== Human plasma lipids 2 hours after a control fat meal compared with the fasting state ==

Healthy adults ate a test meal made with a blend of corn, safflower, sunflower and olive oils, which served as the control in a study of dietary gamma-linolenic acid. Plasma was sampled fasting and 2 hours after the meal and profiled by reversed-phase LC-MS lipidomics in positive ion mode. Dietary fat reaches the blood as chylomicron triglycerides within a few hours of eating.

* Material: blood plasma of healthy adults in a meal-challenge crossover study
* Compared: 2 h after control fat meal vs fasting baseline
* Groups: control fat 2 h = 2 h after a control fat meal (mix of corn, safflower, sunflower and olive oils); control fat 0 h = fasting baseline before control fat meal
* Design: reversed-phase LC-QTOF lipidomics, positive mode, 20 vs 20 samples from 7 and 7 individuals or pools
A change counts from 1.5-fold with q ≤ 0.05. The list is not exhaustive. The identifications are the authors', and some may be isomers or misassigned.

Of 263 compounds tested, 37 were higher and none lower in “control fat 2 h” than in “control fat 0 h”.

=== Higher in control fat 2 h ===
Name	Fold change	Consistent replicates
TG 42:2	47×	20/20
TG 42:1	19×	20/20
TG 44:2	19×	20/20
TG 48:4	18×	20/20
TG 46:2	14×	20/20
TG 48:5	12×	20/20
TG 44:1	9.6×	20/20
TG 48:3	9.6×	20/20
TG 42:3	9.3×	20/20
TG 46:4	9.3×	20/20
TG 46:3	8.5×	20/20
TG 46:1	8.4×	20/20
TG 40:1	7.3×	20/20
TG 58:2	6.6×	20/20
TG 58:3	6.4×	20/20
TG 60:3	5.6×	20/20
TG 56:1	5.5×	20/20
TG 60:2	5.2×	20/20
TG 44:0	4.8×	20/20
TG 56:2	4.8×	20/20
TG 58:1	4.6×	20/20
TG 40:0	4.5×	20/20
TG 59:2	3.9×	20/20
TG 59:3	3.6×	20/20
TG 42:0	3.4×	20/20
TG 54:5	3.3×	20/20
TG 60:4	3.2×	20/20
TG 57:1	3.1×	20/20
TG 46:5	2.9×	20/20
TG 56:3	2.9×	20/20
TG 57:2	2.8×	20/20
TG 58:4	2.7×	19/20
TG 54:4	2.7×	20/20
TG 54:2	2.5×	20/20
TG 54:3	2.3×	20/20
PE 36:1	1.8×	20/20
LPE 18:2	1.7×	20/20

The rise is almost entirely in triglycerides, with the largest changes in short species such as TG 42:2, TG 44:2 and TG 48:4. These shorter triglycerides also rise after the borage oil meal, so they likely come from a part of the meal that the two test meals share rather than from the oil blend. The 20 samples per group come from only 7 individuals sampled on repeated test days, so they are not 20 independent subjects.